Title: Arabidopsis thaliana PIP1-3 Aquaporin PIP1-3

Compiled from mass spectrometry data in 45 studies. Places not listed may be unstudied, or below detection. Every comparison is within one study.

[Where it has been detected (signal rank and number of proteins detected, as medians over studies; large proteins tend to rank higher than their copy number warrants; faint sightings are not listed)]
seed	rank 620 of 7800 (1 study)
root	rank 610 of 5700 (6 studies, 320 to 1300)
rosette	rank 510 of 3800 (3 studies, 320 to 2400)
seedling (Arabidopsis thaliana with Actinacidiphila bryophytorum)	rank 480 of 2400 (1 study)
seedling (Arabidopsis thaliana with Actinacidiphila cocklensis)	rank 510 of 2400 (1 study)
shoot	rank 940 of 4400 (5 studies, 270 to 2200)
leaf	rank 950 of 2700 (4 studies, 840 to 1300)
seedling	rank 1100 of 3800 (12 studies, middle half 750 to 1300)
whole plant	rank 1400 of 4600 (5 studies, 560 to 5400)
leaf epidermis (Arabidopsis thaliana with Fusarium graminearum)	rank 2200 of 3600 (1 study)

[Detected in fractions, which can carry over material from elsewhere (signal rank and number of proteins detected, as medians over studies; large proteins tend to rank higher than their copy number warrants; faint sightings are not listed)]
leaf, endogenous peptides	rank 27 of 210 (1 study)
root, plasma membrane	rank 170 of 4800 (1 study)
leaf, Golgi apparatus	rank 95 of 730 (1 study)
inflorescence, nuclei-enriched extract	rank 280 of 3200 (1 study)
leaf, membranes	rank 280 of 1500 (1 study)
leaf, cell wall	rank 360 of 2300 (1 study)

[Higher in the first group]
3-day-old Arabidopsis thaliana seedlings | heterozygous uS10c deletion vs wild type | 1.6x (n=3)
Arabidopsis thaliana Col-0 plants | carbon starvation vs control with carbon | 2.3x (n=4)
Arabidopsis thaliana plants | carbon starvation vs control with carbon, in atg5 knockout | 1.6x (n=4)

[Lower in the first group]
leaves of mature rosette of Arabidopsis thaliana | ciaf1-1 mutant vs wild type Col-0 | 1.3x (n=2)
leaves of 28-day-old Arabidopsis thaliana plants | pNHP1 line vs wild type | 2.5x (n=3)
leaves of 28-day-old Arabidopsis thaliana plants | pNHP2 line vs wild type | 2.5x (n=3)
roots of 14-day-old Arabidopsis thaliana seedlings grown on MS Gelzan plates | proUBQ10::sfGFP-MfnG (OMY-producing) vs wild type | 2.2x (n=3)
rosettes of Arabidopsis thaliana Col-0 plants grown in 12 h light/12 h dark | lhy cca1 mutant vs wild type, both at 60 min twilight | 1.6x (n=4)
seedlings of Arabidopsis thaliana Col-0 | gun1-101 clpc1 double mutant (20 days) vs wild type (11 days) | 1.6x (n=3)
whole seedlings of Arabidopsis thaliana Col-0 grown 3 days in the dark | 24 h white light vs 0 h (etiolated) | 1.8x (n=3)
whole seedlings of Arabidopsis thaliana Col-0 grown 3 days in the dark | 48 h white light vs 0 h (etiolated) | 2.1x (n=3)
whole seedlings of Arabidopsis thaliana Col-0 grown 3 days in the dark | 72 h white light vs 0 h (etiolated) | 2x (n=3)
whole seedlings of Arabidopsis thaliana Col-0 grown 3 days in the dark | 96 h white light vs 0 h (etiolated) | 2.2x (n=3)
whole Arabidopsis thaliana plants | var1-1 mutant vs wild type, under cold stress at 12 °C | quantified only in WT cold (n=3)
Arabidopsis thaliana plants | nitrogen starvation vs control with nitrogen, in atg5 knockout | 1.9x (n=4)
Arabidopsis thaliana plants | nitrogen starvation vs control with nitrogen, in atg7 knockout | 2.5x (n=4)

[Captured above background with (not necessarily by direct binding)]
anti-GFP pull-downs from rosettes of 5-week-old Arabidopsis thaliana Col-0 plants | FER-GFP pull-down vs Lti6b-GFP pull-down, untreated | 2.5x (n=4)
anti-GFP pull-downs from rosettes of 5-week-old Arabidopsis thaliana Col-0 plants | FER-GFP pull-down vs Lti6b-GFP pull-down, both Silwet mock treated | 3x (n=4)
anti-GFP pull-downs from leaves of adult Arabidopsis thaliana plants inoculated with Pseudomonas syringae pv. tomato DC3000 hrcC- | YFP-RH3 pull-down vs untransformed control, Pst DC3000 hrcC- inoculated | 3.9x (n=3)
anti-GFP pull-downs from leaves of adult Arabidopsis thaliana plants inoculated with Pseudomonas syringae pv. tomato DC3000 (HopZ1a) | YFP-RH3 pull-down vs untransformed control, Pst DC3000 (HopZ1a) inoculated | 4.4x (n=3)
transgenic Arabidopsis thaliana seedlings expressing TurboID fusions, grown 16 days on 14N or 15N medium | BIN2-YFP-TurboID vs YFP-YFP-TurboID proximity labeling | 4x (n=2)
streptavidin pull-downs from 7-day-old Arabidopsis thaliana seedlings expressing TurboID-Venus-ROP6 vs streptavidin pull-downs from 7-day-old Arabidopsis thaliana seedlings expressing TurboID-YFP | TurboID-ROP6 pull-down vs TurboID-YFP alone, both mock-treated | quantified only in ROP6 mock (n=3)
miniTurbo proximity-labelling pull-downs from Arabidopsis thaliana seedlings | NRL5-miniTurbo pull-down vs promoter-only YFP-miniTurbo, both on control plates | 5.2x (n=6)
miniTurbo proximity-labelling pull-downs from Arabidopsis thaliana seedlings | NRL5 P335L-miniTurbo pull-down vs promoter-only YFP-miniTurbo, both on control plates | 3.2x (n=6)
anti-GFP pull-downs from 3-week-old Arabidopsis thaliana plants | AtMC3-GFP pull-down vs wild-type (no GFP) pull-down, both after water withdrawal for 5 days | 7.4x (n=4)